Title: Daphnia magna APZ42_020417, Drebrin-like protein

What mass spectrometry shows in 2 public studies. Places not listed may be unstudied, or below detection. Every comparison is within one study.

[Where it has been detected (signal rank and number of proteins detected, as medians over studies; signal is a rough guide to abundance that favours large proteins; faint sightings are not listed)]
gut: no. 820 of 5000 (1 study)
whole organism: no. 990 of 2300 (1 study)
whole body: no. 1700 of 4400 (1 study)